# SKA2, Spindle and kinetochore-associated protein 2 in Homo sapiens

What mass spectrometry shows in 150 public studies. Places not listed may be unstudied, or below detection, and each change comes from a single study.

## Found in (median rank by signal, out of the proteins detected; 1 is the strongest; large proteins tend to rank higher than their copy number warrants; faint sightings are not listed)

SEM cells; rank 2700 of 8100 (1 study)
embryoid bodies; rank 2900 of 7200 (1 study)
Flp-In T-REx 293 cells; rank 3100 of 8300 (1 study)
OCI-AML3 cells; rank 2000 of 2900 (1 study)
T-REx-293 cells; rank 3800 of 8900 (1 study)
HAP1 cells; rank 3500 of 7400 (4 studies, 2900 to 4300)
induced pluripotent stem cells; rank 3600 of 7800 (8 studies, middle half 3100 to 5000)
THP-1 cells; rank 3400 of 6400 (3 studies, 2700 to 4300)
MM.1S cells; rank 3900 of 8300 (1 study)
Ishikawa cells; rank 3600 of 6800 (1 study)
T-ALL cells; rank 3800 of 7500 (1 study)
2-cell embryo; rank 3400 of 6100 (1 study)
trophectoderm-like cells; rank 4100 of 8600 (1 study)
SUM159PT cells; rank 3600 of 6400 (1 study)
SW480 cells; rank 3700 of 6500 (3 studies, 3600 to 5500)
Hs 578T cells; rank 3400 of 5500 (1 study)
U937 cells; rank 3900 of 6800 (2 studies, 3700 to 4100)
HEK293T cells; rank 4100 of 7400 (9 studies, middle half 3900 to 5400)
U1 cells (Homo sapiens with Human immunodeficiency virus 1); rank 3900 of 6400 (1 study)
germinal vesicle oocytes; rank 3700 of 6000 (1 study)
Ewing sarcoma cells; rank 4200 of 7300 (1 study)
Flp-In 293 cells; rank 4300 of 7700 (1 study)
embryonic stem cells; rank 4700 of 9000 (3 studies, 2900 to 5600)
Jurkat cells; rank 4000 of 6500 (9 studies, middle half 2600 to 4800)
MAST109 cells; rank 4700 of 8700 (1 study)
iPSC-derived midbrain progenitor cells; rank 4100 of 6700 (1 study)
BLM cells; rank 4400 of 7700 (1 study)
MEG-01 cells; rank 4300 of 7400 (1 study)
glioblastoma cells; rank 4700 of 8700 (2 studies, 3700 to 5800)
1321N1 cells; rank 5300 of 11000 (1 study)
T24 cells; rank 3900 of 5700 (1 study)
testis; rank 3900 of 5700 (1 study)
MDA-MB-231 cells; rank 3900 of 5700 (3 studies, 3300 to 5600)
RKO cells; rank 4300 of 7000 (1 study)
22Rv1 cells; rank 4500 of 7300 (1 study)
K562 cells; rank 4400 of 7000 (10 studies, middle half 3700 to 4700)
HaCaT cells; rank 4000 of 5800 (1 study)
HT-29 cells; rank 4500 of 7100 (2 studies, 3900 to 5000)
HT-1080 cells; rank 5000 of 8900 (1 study)
A2780 cells; rank 4600 of 7600 (2 studies, 4300 to 4900)
NALM-6 cells; rank 4800 of 8100 (1 study)
HEK293 cells; rank 4800 of 8000 (10 studies, middle half 4500 to 5800)
MCF-7 cells; rank 4600 of 7400 (1 study)
LM2 cells; rank 4600 of 7400 (1 study)
neural progenitor cells; rank 4700 of 7500 (2 studies, 4600 to 4800)
U2OS cells; rank 4900 of 8000 (3 studies, 4700 to 6000)
Mast97 cells; rank 5100 of 8700 (1 study)
K029A cells; rank 4400 of 6300 (1 study)
iPSC-derived astrocytes (Homo sapiens with JC polyomavirus); rank 4800 of 7600 (1 study)
MD55A3 cells; rank 4900 of 7700 (1 study)
SaOS-2 cells; rank 4700 of 7000 (1 study)
HEK293 Flp-In cells; rank 5200 of 8400 (1 study)
SNU-C5 cells (Homo sapiens with Escherichia coli); rank 5500 of 9100 (1 study)
foreskin fibroblasts; rank 4900 of 7200 (1 study)
renal proximal tubular epithelial cells (Homo sapiens with BK polyomavirus); rank 5100 of 7500 (1 study)
HCT116 cells; rank 5100 of 7500 (6 studies, 3400 to 5800)
renal proximal tubular epithelial cells; rank 5100 of 7500 (1 study)
A431 cells; rank 5300 of 7900 (1 study)
SNU-C5 cells; rank 5300 of 8000 (1 study)
Merkel cell carcinoma xenograft tumor (Homo sapiens with Mus musculus); rank 6300 of 11000 (1 study)
lymphoma cell lines; rank 5900 of 9100 (1 study)
MDA-MB-468 cells; rank 6400 of 11000 (1 study)
SH-SY5Y cells; rank 5800 of 8900 (2 studies, 5200 to 6400)
SK-MEL-28 cells; rank 6400 of 11000 (1 study)
LPS141 cells; rank 5700 of 8200 (1 study)
KCNR cells; rank 6000 of 8700 (1 study)
prostate cancer cells; rank 6500 of 9600 (1 study)
Huh7 cells; rank 7000 of 10000 (2 studies, 6700 to 7400)
LS180 cells; rank 7300 of 11000 (1 study)

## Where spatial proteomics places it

nucleus; U2OS cells, Flp-In 293 cells

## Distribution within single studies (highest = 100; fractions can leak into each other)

bone cancer cell lines 100, haematopoietic and lymphoid cancer cell lines 93, endometrium cancer cell lines 79, esophagus cancer cell lines 71, down to biliary tract cancer cell lines 25
HCC1954 cells 100, HCC1187 cells 98, BT-549 cells 97, LCC2 cells 69, down to SK-BR-3 cells 45
SUM149PT cells 100, BT-20 cells 84, HCC1143 cells 70, CAL-51 cells 69, down to HCC1419 cells 35
induced pluripotent stem cells 100, embryoid bodies 74, foreskin fibroblasts 29
induced pluripotent stem cells 100, HT-29 cells 73, RKO cells 55
embryonic stem cells 100, embryoid bodies 65, foreskin fibroblasts 43

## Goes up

EBV infection (4 days) vs uninfected [primary B cells isolated from human peripheral blood and cultured]: 8.6× (n=3)
EBV infection (7 days) vs uninfected [primary B cells isolated from human peripheral blood and cultured]: 8.2× (n=3)
EBV infection (14 days) vs uninfected [primary B cells isolated from human peripheral blood and cultured]: 7.4× (n=3)
EBV infection (28 days) vs uninfected [primary B cells isolated from human peripheral blood and cultured]: 5.7× (n=3)
BRG1 knockout after 8 months vs early time point [human HCT116 colorectal cancer cells]: 1.6× (n=2)
heat shock vs control [crude chromatin fraction of human HEK293 cells]: 2.7× (n=3)
heat shock followed by recovery vs control [crude chromatin fraction of human HEK293 cells]: 2.4× (n=3)
iPSC 201B7 vs parental dermal fibroblasts [human induced pluripotent stem cells 201B7 vs human dermal fibroblasts HDF1388 in culture]: quantified only in iPSC (n=3)
pitavastatin plus GGPP vs pitavastatin alone, in BRAF-inhibitor resistant cells [human K029A melanoma cells]: 1.9× (n=3)
JPH203 plus MK-2206 vs JPH203 alone [human MIA PaCa-2 pancreatic cancer cells]: 1.4× (n=3)
500 nM decitabine vs untreated [human SKOV3-IP1 ovarian cancer cells]: 1.9× (n=3)
temozolomide for 6 days vs untreated [human U251 glioblastoma cells under continuous temozolomide treatment]: 1.7× (n=5)
temozolomide for 10 days vs untreated [human U251 glioblastoma cells under continuous temozolomide treatment]: 1.5× (n=5)
temozolomide for 21 days vs untreated [human U251 glioblastoma cells under continuous temozolomide treatment]: 1.6× (n=5)

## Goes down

vemurafenib (24 h) vs untreated [human A375 melanoma cells]: 1.6× (n=3)
gefitinib (48 h) vs untreated, both with control siRNA [human A431 epidermoid carcinoma cells]: 1.6× (n=3)
gefitinib (48 h) vs untreated, both with BCL6 siRNA [human A431 epidermoid carcinoma cells]: 1.4× (n=3)
A. baumannii outer membrane vesicles (100 μg/ml, 3 h) vs PBS [human A549 lung epithelial cells]: 1.3× (n=5)
cisplatin vs dimethylformamide vehicle [human A549 lung carcinoma cells]: 2× (n=5)
SARS-CoV-2 infection (24 h) vs uninfected [human A549-ACE2 cells]: 1.4× (n=2)
20 µM E2 vs untreated [human BT474 breast cancer cells]: 2.3× (n=4)
embryoid bodies vs iPSCs [embryoid bodies differentiated from human hi12 iPSCs vs human hi12 induced pluripotent stem cells]: 1.3× (n=3)
embryoid body differentiation vs undifferentiated stem cells [embryoid bodies differentiated from human H9 embryonic stem cells vs human H9 embryonic stem cells]: 1.5× (n=3)
embryoid body differentiation vs undifferentiated stem cells [embryoid bodies differentiated from human HS980 embryonic stem cells vs human HS980 embryonic stem cells]: 1.6× (n=3)
orthochromatic stage vs polychromatophilic stage [FACS-sorted erythroid cells from in vitro differentiation of human CD34+ hematopoietic stem and progenitor cells]: 2.9× (n=4)
gefitinib-resistant HCC827/GR vs parental HCC827 [human HCC827 lung adenocarcinoma cells]: quantified only in HCC827 parental (n=3)
BI03058451 (1 µM, 24 h) vs DMSO [human HEK293 cells]: 1.6× (n=3)
cycloheximide (100 µg/ml, 24 h) vs DMSO [human HEK293 cells]: 1.5× (n=3)
CC-885 (1 µM, 24 h) vs DMSO [human HEK293 cells]: 1.4× (n=3)
chronic heat stress 39 °C for 4 days vs 37 °C, wild type [human HEK293T cells]: 2.1× (n=3)
chronic heat stress 39 °C for 1 day vs 37 °C, Hsp90α knockout [human HEK293T cells]: 1.6× (n=3)
chronic heat stress 39 °C for 4 days vs 37 °C, Hsp90α knockout [human HEK293T cells]: 2.1× (n=3)
venetoclax-azacitidine resistant subline vs parental [human HL-60 acute myeloid leukemia cells]: 1.5× (n=4)
RSL3 vs vehicle (DMSO) [human HT-1080 fibrosarcoma cells]: 1.4× (n=3)
PHD2 and GSTP1 double knockout vs control [human HT29 colorectal cancer cells]: 2.1× (n=3)
10 µM DUBTAC A1 (48 h) vs DMSO [human Huh7 cells]: 1.7× (n=3)
DMAG-17 (3 days) vs untreated [proliferative early-passage human IMR90 lung fibroblasts]: 1.8× (n=3)
serum starvation (0.01% FBS, 1 day) vs complete medium [proliferative early-passage human IMR90 lung fibroblasts]: quantified only in untreated (n=3)
replicative senescent vs proliferative cells [human IMR90 lung fibroblasts]: 1.6× (n=4)
replicative senescence vs proliferative [human IMR90 lung fibroblasts]: 1.5× (n=4)
induced hepatocytes vs iPSCs, both control [induced hepatocytes differentiated from human iPSCs in culture vs human induced pluripotent stem cells]: quantified only in iPSC control (n=5)
Ngn2-induced neurons (18 days) vs hiPSCs [human hiPSC-derived Ngn2-induced neurons vs human hiPSCs]: 19× (n=2)
day 2 vs day 0 of neuronal differentiation [H9 human embryonic stem cells differentiating into induced neurons by NGN2 induction]: 1.4× (n=2)
day 4 vs day 0 of neuronal differentiation [H9 human embryonic stem cells differentiating into induced neurons by NGN2 induction]: 2.5× (n=2)
day 6 vs day 0 of neuronal differentiation [H9 human embryonic stem cells differentiating into induced neurons by NGN2 induction]: 2.5× (n=2)
day 8 vs day 0 of neuronal differentiation [H9 human embryonic stem cells differentiating into induced neurons by NGN2 induction]: 3.9× (n=2); this study has 2 more such comparisons
day 7 of neuronal induction vs undifferentiated iPSCs [human iPSC-derived cells carrying doxycycline-inducible NGN2, cultured feeder-free]: quantified only in iPSC (n=3)
day 14 of neuronal induction vs undifferentiated iPSCs [human iPSC-derived cells carrying doxycycline-inducible NGN2, cultured feeder-free]: quantified only in iPSC (n=3)
day 17 of differentiation vs day 0 [human induced pluripotent stem cells differentiated into keratinocytes in culture]: quantified only in Day 0 (n=5)
day 4 of differentiation vs day 0 iPSCs [human Ff-I01 iPSCs differentiated into hepatocyte-like cells in 2D culture]: 2.8× (n=2)
day 7 of differentiation vs day 0 iPSCs [human Ff-I01 iPSCs differentiated into hepatocyte-like cells in 2D culture]: 3.9× (n=3)
day 9 of differentiation vs day 0 iPSCs [human Ff-I01 iPSCs differentiated into hepatocyte-like cells in 2D culture]: 4.7× (n=3)
day 11 of differentiation vs day 0 iPSCs [human Ff-I01 iPSCs differentiated into hepatocyte-like cells in 2D culture]: 7× (n=3); this study has 3 more such comparisons
pitavastatin (24 h) vs DMSO, in BRAF-inhibitor resistant cells [human K029A melanoma cells]: 1.7× (n=3)
pitavastatin (24 h) vs DMSO, in LacZ-expressing cells [chronically BRAF-inhibitor adapted human K029A melanoma cells]: 1.4× (n=3)
LIN28A overexpression vs empty vector [human K562 cells stably transduced with a lentiviral vector]: 1.4× (n=3)
differentiation day 1 (24 h) vs proliferating myoblasts (day -1) [immortalized human KM155C25 skeletal muscle satellite cells]: 1.4× (n=3)
differentiation day 2 (48 h) vs proliferating myoblasts (day -1) [immortalized human KM155C25 skeletal muscle satellite cells]: 2.2× (n=3)
differentiation day 3 (72 h) vs proliferating myoblasts (day -1) [immortalized human KM155C25 skeletal muscle satellite cells]: 1.9× (n=3)
differentiation day 4 (96 h) vs proliferating myoblasts (day -1) [immortalized human KM155C25 skeletal muscle satellite cells]: 2× (n=3)
10 nM R1881 vs ethanol vehicle [human LNCaP cells grown in charcoal-stripped serum medium]: quantified only in vehicle (n=3)
CD44 siRNA knockdown vs control [human MDA-MB-231 breast cancer cells]: 1.5× (n=3)
palbociclib (7 days) vs DMSO, in serum-containing medium [human MDA-MB-231 breast cancer cells]: 2.6× (n=2)
palbociclib (7 days) vs DMSO, serum-free medium for the last 24 h [human MDA-MB-231 breast cancer cells]: 2.1× (n=3)
palbociclib (24 h) vs DMSO [human MM.1S multiple myeloma cells]: 2.1× (n=2)
YKL-06-102 (24 h) vs DMSO [human MM.1S multiple myeloma cells]: 1.8× (n=2)
100 nM crenolanib vs DMSO control [human MOLM-14 acute myeloid leukemia cells]: 1.4× (n=3)
crenolanib plus HPI-1 combination vs DMSO control [human MOLM-14 acute myeloid leukemia cells]: 1.7× (n=3)
IFN-γ (48 h) vs no IFN-γ, both with PTP4A1 siRNA [human NCI-H1944 lung adenocarcinoma cells]: 1.4× (n=3)
sotorasib (5 days) vs DMSO [human pancreatic ductal adenocarcinoma cells]: 1.8× (n=3)
5 uM brequinar (24 h) vs DMSO [human PaTu-8988T pancreatic cancer cells]: 1.3× (n=3)
ZNF217 knockout vs wild type [human RC-K8 lymphoma cell clones]: 1.9× (n=4)
day 3 vs day 0 of neuronal induction, 2D culture [human ReNcell neural stem cells differentiated into neurons]: 3.6× (n=2)
day 8 vs day 0 of neuronal induction, 2D culture [human ReNcell neural stem cells differentiated into neurons]: 4.6× (n=2)
day 18 vs day 0 of neuronal induction, 2D culture [human ReNcell neural stem cells differentiated into neurons]: 2.7× (n=2)
differentiation for 10 days vs undifferentiated, wild type [human SH-SY5Y neuroblastoma cells]: quantified only in WT undifferentiated (n=3)
8 days vs 0 min of differentiation [human pluripotent stem cells differentiating into cerebral organoids]: 1.3× (n=4)
hypoxia vs normoxia, both at pH 6.4 [human SW1222 colorectal cancer cells]: 3.6× (n=3)
acidic pH 6.4 vs pH 7.4, both in hypoxia [human SW1222 colorectal cancer cells]: 3× (n=3)
Pladienolide B (1.5 nM, 48 h) vs untreated [human SW620 colorectal adenocarcinoma cells]: 1.5× (n=3)
Bardoxolone vs DMSO [human U2OS cells]: 1.8× (n=4)
100 mM ethanol for 48 h vs untreated [human VL-17A cells (HepG2 derivative overexpressing alcohol dehydrogenase and CYP2E1)]: 1.7× (n=5)

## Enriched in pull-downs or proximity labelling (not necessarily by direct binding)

RAF1 catalytic domain-TurboID vs GFP-TurboID, both serum starved for 20 h [streptavidin pull-downs of biotinylated proteins from human cells with doxycycline-inducible TurboID fusions]: 2.6× (n=3)
HA-miniTurboID-DPP9 pull-down vs DPP9 knockout cells without bait [streptavidin pull-downs of biotinylated proteins from human HEK293 DPP9 knockout Flp-In T-REx cells]: quantified only in mTB-DPP9 bait (n=3)
HA-miniTurboID-DPP9 S730A pull-down vs cells without bait, both with thapsigargin [streptavidin pull-downs of biotinylated proteins from human HEK293 DPP9 knockout Flp-In T-REx cells]: quantified only in mTB-DPP9 S730A bait (n=2)
PSMA4-BirA* pull-down vs BirA* alone [streptavidin pull-downs from human HEK293T (Flp-In T-REx 293) cells with tetracycline-induced expression of the biotin ligase BirA*, grown with biotin]: 2.4× (n=4)
PSMC2-BirA* pull-down vs BirA* alone [streptavidin pull-downs from human HEK293T (Flp-In T-REx 293) cells with tetracycline-induced expression of the biotin ligase BirA*, grown with biotin]: 6.4× (n=4)
NUDT5-FLAG pull-down vs GFP-3xFLAG alone [anti-FLAG pull-downs from human HEK293T cells]: 13× (n=2)
NUDT5-3xFlag pull-down vs untagged control pull-down [anti-FLAG pull-downs from human HEK293T cells]: 410× (n=3, technical repeats)
NUDT5 Y74F-3xFlag pull-down vs untagged control pull-down [anti-FLAG pull-downs from human HEK293T cells]: 350× (n=3, technical repeats)

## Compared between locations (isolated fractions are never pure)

fibroblasts vs iPSCs [Homo sapiens]: 3.5× lower (n=3)
foreskin fibroblasts vs H9 embryonic stem cells [Homo sapiens]: 2.2× lower (n=3)
HepG2 cells vs PH5CH hepatocytes [Homo sapiens]: 8.8× lower (n=3)
HLE cells vs PH5CH hepatocytes [Homo sapiens]: 1.6× lower (n=3)
HT-29 cells vs iPSCs [Homo sapiens]: 1.4× lower (n=3)
RKO cells vs iPSCs [Homo sapiens]: 1.8× lower (n=3)

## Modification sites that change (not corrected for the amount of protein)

S101 phosphorylation (Q8WVK7): 30 min anti-IgM stimulation vs unstimulated, both with DMSO solvent [human BL-2 Burkitt lymphoma cells]: 1.4× higher (n=2)
S101 phosphorylation (Q8WVK7): MRTX1257 (24 h) vs DMSO [human NCI-H358 lung cancer cells]: 1.9× lower (n=4)
S101 phosphorylation (Q8WVK7): activation for 6 h vs unstimulated [human Jurkat T cells]: 1.7× higher (n=3)
S101 phosphorylation (Q8WVK7): activation for 18 h vs unstimulated [human Jurkat T cells]: 4.9× higher (n=3)
S101 phosphorylation (Q8WVK7): 4 days vs 0 min of differentiation [human pluripotent stem cells differentiating into cerebral organoids]: 1.6× lower (n=4)
S101 phosphorylation (Q8WVK7): 8 days vs 0 min of differentiation [human pluripotent stem cells differentiating into cerebral organoids]: 1.8× lower (n=4)
S101 phosphorylation (Q8WVK7): LB-100 (4 µM, 12 h) vs untreated [human SW-480 colorectal adenocarcinoma cells]: 1.9× higher (n=4)